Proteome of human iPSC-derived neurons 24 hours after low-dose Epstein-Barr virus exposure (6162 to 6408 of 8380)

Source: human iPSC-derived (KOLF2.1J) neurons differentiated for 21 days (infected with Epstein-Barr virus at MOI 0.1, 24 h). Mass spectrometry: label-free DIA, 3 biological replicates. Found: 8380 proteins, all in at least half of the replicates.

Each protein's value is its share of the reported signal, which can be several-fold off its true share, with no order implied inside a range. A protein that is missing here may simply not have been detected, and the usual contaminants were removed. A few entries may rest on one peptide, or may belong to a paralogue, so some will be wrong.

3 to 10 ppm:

| gene | accession | protein name |
| --- | --- | --- |
| ABHD4 | Q8TB40 | (Lyso)-N-acylphosphatidylethanolamine lipase |
| ACTR5 | Q9H9F9 | Actin-related protein 5 |
| ACTR8 | Q9H981 | Actin-related protein 8 |
| ADAM12 | O43184 | Disintegrin and metalloproteinase domain-containing protein 12 |
| ADCY7 | P51828 | Adenylate cyclase type 7 |
| AHNAK | Q09666 | Neuroblast differentiation-associated protein AHNAK |
| AKAP6 | Q13023 | A-kinase anchor protein 6 |
| AMACR | Q9UHK6 | Alpha-methylacyl-CoA racemase |
| AMDHD2 | Q9Y303 | N-acetylglucosamine-6-phosphate deacetylase |
| AMZ2 | Q86W34 | Archaemetzincin-2 |
| ANGEL2 | Q5VTE6 | Protein angel homolog 2 |
| ARHGEF1 | Q92888 | Rho guanine nucleotide exchange factor 1 |
| ARSF | P54793 | Arylsulfatase F |
| ASB6 | Q9NWX5 | Ankyrin repeat and SOCS box protein 6 |
| ATG12 | O94817 | Ubiquitin-like protein ATG12 |
| BBS1 | Q8NFJ9 | BBSome complex member BBS1 |
| BBS2 | Q9BXC9 | BBSome complex member BBS2 |
| BCL7C | Q8WUZ0 | B-cell CLL/lymphoma 7 protein family member C |
| BORCS5 | Q969J3 | BLOC-1-related complex subunit 5 |
| CAAP1 | Q9H8G2 | Caspase activity and apoptosis inhibitor 1 |
| CALB2 | P22676 | Calretinin |
| CANT1 | Q8WVQ1 | Soluble calcium-activated nucleotidase 1 |
| CBX2 | Q14781 | Chromobox protein homolog 2 |
| CCDC12 | Q8WUD4 | Coiled-coil domain-containing protein 12 |
| CDH11 | P55287 | Cadherin-11 |
| CDIP1 | Q9H305 | Cell death-inducing p53-target protein 1 |
| CDK4 | P11802 | Cyclin-dependent kinase 4 |
| CELF6 | Q96J87 | CUGBP Elav-like family member 6 |
| CES2 | O00748 | Cocaine esterase |
| CFAP36 | Q96G28 | Cilia- and flagella-associated protein 36 |
| CHMP4A | Q9BY43 | Charged multivesicular body protein 4a |
| CHN2 | P52757 | Beta-chimaerin |
| CHRNB4 | P30926 | Neuronal acetylcholine receptor subunit beta-4 |
| CHST15 | Q7LFX5 | Carbohydrate sulfotransferase 15 |
| CHST8 | Q9H2A9 | Carbohydrate sulfotransferase 8 |
| CKAP2 | Q8WWK9 | Cytoskeleton-associated protein 2 |
| CLK1 | P49759 | Dual specificity protein kinase CLK1 |
| CNOT8 | Q9UFF9 | CCR4-NOT transcription complex subunit 8 |
| COMMD1 | Q8N668 | COMM domain-containing protein 1 |
| COMMD9 | Q9P000 | COMM domain-containing protein 9 |
| CPNE2 | Q96FN4 | Copine-2 |
| CRIPT | Q9P021 | Cysteine-rich PDZ-binding protein |
| CRPPA | A4D126 | D-ribitol-5-phosphate cytidylyltransferase |
| CUTC | Q9NTM9 | Copper homeostasis protein cutC homolog |
| CYB5D2 | Q8WUJ1 | Neuferricin |
| CYP2U1 | Q7Z449 | Cytochrome P450 2U1 |
| DAXX | Q9UER7 | Death domain-associated protein 6 |
| DCAF11 | Q8TEB1 | DDB1- and CUL4-associated factor 11 |
| DCTD | P32321 | Deoxycytidylate deaminase |
| DDR1 | Q08345 | Epithelial discoidin domain-containing receptor 1 |
| DDX28 | Q9NUL7 | Probable ATP-dependent RNA helicase DDX28 |
| DDX55 | Q8NHQ9 | ATP-dependent RNA helicase DDX55 |
| DEPDC5 | O75140 | GATOR1 complex protein DEPDC5 |
| DGKI | O75912 | Diacylglycerol kinase iota |
| DHRSX | Q8N5I4 | Polyprenol dehydrogenase |
| DNAAF9 | Q5TEA3 | Dynein axonemal assembly factor 9 |
| DNAJC21 | Q5F1R6 | DnaJ homolog subfamily C member 21 |
| DPH6 | Q7L8W6 | Diphthine--ammonia ligase |
| DRAXIN | Q8NBI3 | Draxin |
| DSG2 | Q14126 | Desmoglein-2 |
| ECD | O95905 | Protein ecdysoneless homolog |
| ECHDC3 | Q96DC8 | Enoyl-CoA hydratase domain-containing protein 3, mitochondrial |
| EFCAB7 | A8K855 | EF-hand calcium-binding domain-containing protein 7 |
| EFNB1 | P98172 | Ephrin-B1 |
| EP300 | Q09472 | Histone acetyltransferase p300 |
| EPB41L4A | Q9HCS5 | Band 4.1-like protein 4A |
| EPDR1 | Q9UM22 | Mammalian ependymin-related protein 1 |
| EXT1 | Q16394 | Exostosin-1 |
| F11R | Q9Y624 | Junctional adhesion molecule A |
| FAM118A | Q9NWS6 | Protein FAM118A |
| FAM177A1 | Q8N128 | Protein FAM177A1 |
| FAM234B | A2RU67 | Protein FAM234B |
| FBXO4 | Q9UKT5 | F-box only protein 4 |
| FBXW8 | Q8N3Y1 | F-box/WD repeat-containing protein 8 |
| FCHO2 | Q0JRZ9 | F-BAR domain only protein 2 |
| FCSK | Q8N0W3 | L-fucose kinase |
| FEM1B | Q9UK73 | Protein fem-1 homolog B |
| FHDC1 | Q9C0D6 | FH2 domain-containing protein 1 |
| FTSJ1 | Q9UET6 | tRNA (cytidine(32)/guanosine(34)-2'-O)-methyltransferase |
| GALK2 | Q01415 | N-acetylgalactosamine kinase |
| GDF6 | Q6KF10 | Growth/differentiation factor 6 |
| GGACT | Q9BVM4 | Gamma-glutamylaminecyclotransferase |
| GMEB2/GMEB1 | Q9UKD1 | Glucocorticoid modulatory element-binding protein 2 |
| GOLGA1 | Q92805 | Golgin subfamily A member 1 |
| GPN2 | Q9H9Y4 | GPN-loop GTPase 2 |
| GSKIP | Q9P0R6 | GSK3B-interacting protein |
| GTF2H1 | P32780 | General transcription factor IIH subunit 1 |
| GTF2H3 | Q13889 | General transcription factor IIH subunit 3 |
| H6PD | O95479 | GDH/6PGL endoplasmic bifunctional protein |
| HELLS | Q9NRZ9 | Lymphoid-specific helicase |
| HLTF | Q14527 | Helicase-like transcription factor |
| HOMER2 | Q9NSB8 | Homer protein homolog 2 |
| HOMEZ | Q8IX15 | Homeobox and leucine zipper protein Homez |
| HOOK1 | Q9UJC3 | Protein Hook homolog 1 |
| HPCA | P84074 | Neuron-specific calcium-binding protein hippocalcin |
| HSD17B2 | P37059 | 17-beta-hydroxysteroid dehydrogenase type 2 |
| HYCC1 | Q9BYI3 | Hyccin |
| HYPK | Q9NX55 | Huntingtin-interacting protein K |
| IDUA | P35475 | Alpha-L-iduronidase |
| IGSF9B | Q9UPX0 | Protein turtle homolog B |
| INHBE | P58166 | Inhibin beta E chain |
| IQCB1 | Q15051 | IQ calmodulin-binding motif-containing protein 1 |
| IRF3 | Q14653 | Interferon regulatory factor 3 |
| KBTBD4 | Q9NVX7 | Kelch repeat and BTB domain-containing protein 4 |
| KCNB1 | Q14721 | Potassium voltage-gated channel subfamily B member 1 |
| KCTD2 | Q14681 | BTB/POZ domain-containing protein KCTD2 |
| KDM5A | P29375 | Lysine-specific demethylase 5A |
| KHNYN | O15037 | Protein KHNYN |
| KIAA1191 | Q96A73 | Putative monooxygenase p33MONOX |
| KIAA1549L | Q6ZVL6 | UPF0606 protein KIAA1549L |
| KIN | O60870 | DNA/RNA-binding protein KIN17 |
| KMT2D | O14686 | Histone-lysine N-methyltransferase 2D |
| KNDC1 | Q76NI1 | Kinase non-catalytic C-lobe domain-containing protein 1 |
| L3MBTL3 | Q96JM7 | Lethal(3)malignant brain tumor-like protein 3 |
| LARGE1 | O95461 | Xylosyl- and glucuronyltransferase LARGE1 |
| LMBRD1 | Q9NUN5 | Lysosomal cobalamin transport escort protein LMBD1 |
| LRRC4C | Q9HCJ2 | Leucine-rich repeat-containing protein 4C |
| LRRTM1 | Q86UE6 | Leucine-rich repeat transmembrane neuronal protein 1 |
| LZTFL1 | Q9NQ48 | Leucine zipper transcription factor-like protein 1 |
| MACIR | Q96GV9 | Macrophage immunometabolism regulator |
| MAGEE1 | Q9HCI5 | Melanoma-associated antigen E1 |
| MAN2A2 | P49641 | Alpha-mannosidase 2x |
| MAOB | P27338 | Amine oxidase [flavin-containing] B |
| MAP3K3 | Q99759 | Mitogen-activated protein kinase kinase kinase 3 |
| MAPKAP1 | Q9BPZ7 | Target of rapamycin complex 2 subunit MAPKAP1 |
| MARCHF6 | O60337 | E3 ubiquitin-protein ligase MARCHF6 |
| MELK | Q14680 | Maternal embryonic leucine zipper kinase |
| MFHAS1 | Q9Y4C4 | Malignant fibrous histiocytoma-amplified sequence 1 |
| MFSD3 | Q96ES6 | Major facilitator superfamily domain-containing protein 3 |
| MINAR1 | Q9UPX6 | Major intrinsically disordered Notch2-binding receptor 1 |
| MKRN1 | Q9UHC7 | E3 ubiquitin-protein ligase makorin-1 |
| MMGT1 | Q8N4V1 | ER membrane protein complex subunit 5 |
| MMP17 | Q9ULZ9 | Matrix metalloproteinase-17 |
| MRPS18C | Q9Y3D5 | Small ribosomal subunit protein bS18m |
| MTERF3 | Q96E29 | Transcription termination factor 3, mitochondrial |
| MYO16 | Q9Y6X6 | Unconventional myosin-XVI |
| MZT2A/MZT2B | Q6P582 | Mitotic-spindle organizing protein 2A |
| NANOS1 | Q8WY41 | Nanos homolog 1 |
| NDEL1 | Q9GZM8 | Nuclear distribution protein nudE-like 1 |
| NFATC2IP | Q8NCF5 | NFATC2-interacting protein |
| NMRAL1 | Q9HBL8 | NmrA-like family domain-containing protein 1 |
| NPDC1 | Q9NQX5 | Neural proliferation differentiation and control protein 1 |
| NPTX1 | Q15818 | Neuronal pentraxin-1 |
| NSMCE3 | Q96MG7 | Non-structural maintenance of chromosomes element 3 homolog |
| NWD2 | Q9ULI1 | NACHT and WD repeat domain-containing protein 2 |
| OBSL1 | O75147 | Obscurin-like protein 1 |
| OSTF1 | Q92882 | Osteoclast-stimulating factor 1 |
| OTUD7B | Q6GQQ9 | OTU domain-containing protein 7B |
| PCSK1N | Q9UHG2 | ProSAAS |
| PDLIM5 | Q96HC4 | PDZ and LIM domain protein 5 |
| PDZD4 | Q76G19 | PDZ domain-containing protein 4 |
| PEMT | Q9UBM1 | Phosphatidylethanolamine N-methyltransferase |
| PGPEP1 | Q9NXJ5 | Pyroglutamyl-peptidase 1 |
| PIGQ | Q9BRB3 | Phosphatidylinositol N-acetylglucosaminyltransferase subunit Q |
| PIP5K1A | Q99755 | Phosphatidylinositol 4-phosphate 5-kinase type-1 alpha |
| PIP5KL1 | Q5T9C9 | Phosphatidylinositol 4-phosphate 5-kinase-like protein 1 |
| PIR | O00625 | Pirin |
| PLPP1 | O14494 | Phospholipid phosphatase 1 |
| PMS1 | P54277 | PMS1 protein homolog 1 |
| POGK | Q9P215 | Pogo transposable element with KRAB domain |
| POLD3 | Q15054 | DNA polymerase delta subunit 3 |
| POLR2K | P53803 | DNA-directed RNA polymerases I, II, and III subunit RPABC4 |
| PRIM2 | P49643 | DNA primase large subunit |
| PROS1 | P07225 | Vitamin K-dependent protein S |
| PWWP3A | Q2TAK8 | PWWP domain-containing DNA repair factor 3A |
| PXMP2 | Q9NR77 | Peroxisomal membrane protein 2 |
| R3HDM2 | Q9Y2K5 | R3H domain-containing protein 2 |
| RALGDS | Q12967 | Ral guanine nucleotide dissociation stimulator |
| RAMAC | Q9BTL3 | RNA guanine-N7 methyltransferase activating subunit |
| RBM7 | Q9Y580 | RNA-binding protein 7 |
| RC3H2 | Q9HBD1 | Roquin-2 |
| RCCD1 | A6NED2 | RCC1 domain-containing protein 1 |
| RETREG1 | Q9H6L5 | Reticulophagy regulator 1 |
| RGS6 | P49758 | Regulator of G-protein signaling 6 |
| RNF130 | Q86XS8 | E3 ubiquitin-protein ligase RNF130 |
| RNF149 | Q8NC42 | E3 ubiquitin-protein ligase RNF149 |
| RNFT2 | Q96EX2 | E3 ubiquitin-protein ligase RNFT2 |
| RP9 | Q8TA86 | Retinitis pigmentosa 9 protein |
| RPS19BP1 | Q86WX3 | Active regulator of SIRT1 |
| RUNDC1 | Q96C34 | RUN domain-containing protein 1 |
| RUSC1 | Q9BVN2 | AP-4 complex accessory subunit RUSC1 |
| SAC3D1 | A6NKF1 | SAC3 domain-containing protein 1 |
| SALL2/SALL3/SALL1 | Q9Y467 | Sal-like protein 2 |
| SCN7A | Q01118 | Sodium channel protein type 7 subunit alpha |
| SEPSECS | Q9HD40 | O-phosphoseryl-tRNA(Sec) selenium transferase |
| SETD7 | Q8WTS6 | Histone-lysine N-methyltransferase SETD7 |
| SF3B5 | Q9BWJ5 | Splicing factor 3B subunit 5 |
| SGSM1 | Q2NKQ1 | Small G protein signaling modulator 1 |
| SH3BP5L | Q7L8J4 | SH3 domain-binding protein 5-like |
| SHISA2 | Q6UWI4 | Protein shisa-2 homolog |
| SLC16A14 | Q7RTX9 | Monocarboxylate transporter 14 |
| SLC25A32 | Q9H2D1 | Solute carrier family 25 member 32 |
| SLC26A6 | Q9BXS9 | Solute carrier family 26 member 6 |
| SLC2A13 | Q96QE2 | Proton myo-inositol cotransporter |
| SLC2A6 | Q9UGQ3 | Solute carrier family 2, facilitated glucose transporter member 6 |
| SLC39A11 | Q8N1S5 | Zinc transporter ZIP11 |
| SLC43A2 | Q8N370 | Large neutral amino acids transporter small subunit 4 |
| SLC44A5 | Q8NCS7 | Choline transporter-like protein 5 |
| SLC9B2 | Q86UD5 | Sodium/hydrogen exchanger 9B2 |
| SLITRK1 | Q96PX8 | SLIT and NTRK-like protein 1 |
| SMG7 | Q92540 | Nonsense-mediated mRNA decay factor SMG7 |
| SNX13 | Q9Y5W8 | Sorting nexin-13 |
| SOWAHC | Q53LP3 | Ankyrin repeat domain-containing protein SOWAHC |
| SUDS3 | Q9H7L9 | Sin3 histone deacetylase corepressor complex component SDS3 |
| SUFU | Q9UMX1 | Suppressor of fused homolog |
| SUPT3H | O75486 | Transcription initiation protein SPT3 homolog |
| SWAP70 | Q9UH65 | Switch-associated protein 70 |
| SYBU | Q9NX95 | Syntabulin |
| SYK | P43405 | Tyrosine-protein kinase SYK |
| SYS1 | Q8N2H4 | Protein SYS1 homolog |
| TBC1D16 | Q8TBP0 | TBC1 domain family member 16 |
| TBC1D20 | Q96BZ9 | TBC1 domain family member 20 |
| TDRD3 | Q9H7E2 | Tudor domain-containing protein 3 |
| TFB2M | Q9H5Q4 | Dimethyladenosine transferase 2, mitochondrial |
| THADA | Q6YHU6 | tRNA (32-2'-O)-methyltransferase regulator THADA |
| TMEM151B | Q8IW70 | Transmembrane protein 151B |
| TMEM178A | Q8NBL3 | Transmembrane protein 178A |
| TMEM230 | Q96A57 | Transmembrane protein 230 |
| TNFRSF10B | O14763 | Tumor necrosis factor receptor superfamily member 10B |
| TOMM5 | Q8N4H5 | Mitochondrial import receptor subunit TOM5 homolog |
| TRIM4 | Q9C037 | E3 ubiquitin-protein ligase TRIM4 |
| TRMT61B | Q9BVS5 | tRNA (adenine(58)-N(1))-methyltransferase, mitochondrial |
| TRPM3 | Q9HCF6 | Transient receptor potential cation channel subfamily M member 3 |
| TSPAN4 | O14817 | Tetraspanin-4 |
| TSPYL1 | Q9H0U9 | Testis-specific Y-encoded-like protein 1 |
| TTC1 | Q99614 | Tetratricopeptide repeat protein 1 |
| TTC38 | Q5R3I4 | Tetratricopeptide repeat protein 38 |
| UBAP2 | Q5T6F2 | Ubiquitin-associated protein 2 |
| UBE2G2 | P60604 | Ubiquitin-conjugating enzyme E2 G2 |
| UBL7 | Q96S82 | Ubiquitin-like protein 7 |
| UHRF1 | Q96T88 | E3 ubiquitin-protein ligase UHRF1 |
| UQCR11 | O14957 | Cytochrome b-c1 complex subunit 10 |
| USB1 | Q9BQ65 | U6 snRNA phosphodiesterase 1 |
| VPS37C | A5D8V6 | Vacuolar protein sorting-associated protein 37C |
| VPS54 | Q9P1Q0 | Vacuolar protein sorting-associated protein 54 |
| WBP4 | O75554 | WW domain-binding protein 4 |
| XRCC4 | Q13426 | DNA repair protein XRCC4 |
| YAF2 | Q8IY57 | YY1-associated factor 2 |
| YEATS2 | Q9ULM3 | YEATS domain-containing protein 2 |
| ZCCHC10 | Q8TBK6 | Zinc finger CCHC domain-containing protein 10 |
| ZDHHC14 | Q8IZN3 | Palmitoyltransferase ZDHHC14 |
| ZFTA | C9JLR9 | Zinc finger translocation-associated protein |
| ZFX/ZFY | P17010 | Zinc finger X-chromosomal protein |
| ZMYND11 | Q15326 | Zinc finger MYND domain-containing protein 11 |
| ZNF24 | P17028 | Zinc finger protein 24 |
| ZNF414 | Q96IQ9 | Zinc finger protein 414 |
| ZNF845/ZNF729/ZNF91/… | Q96IR2 | Zinc finger protein 845 |